CRCK2 (Calmodulin-binding receptor-like cytoplasmic kinase 2), Arabidopsis thaliana

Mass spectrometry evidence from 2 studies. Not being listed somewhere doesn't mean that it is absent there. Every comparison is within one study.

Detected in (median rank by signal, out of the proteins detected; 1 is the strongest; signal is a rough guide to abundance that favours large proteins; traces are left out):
• whole plant: no. 6800 of 10000 (1 study)

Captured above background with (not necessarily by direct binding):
• YFP-RH3 pull-down vs untransformed control, Pst DC3000 hrcC- inoculated, in anti-GFP pull-downs from leaves of adult Arabidopsis thaliana plants inoculated with Pseudomonas syringae pv. tomato DC3000 hrcC-: quantified only in RH3 hrcC- (n=3)
• YFP-RH3 pull-down vs untransformed control, Pst DC3000 (HopZ1a) inoculated, in anti-GFP pull-downs from leaves of adult Arabidopsis thaliana plants inoculated with Pseudomonas syringae pv. tomato DC3000 (HopZ1a): quantified only in RH3 HopZ1a (n=3)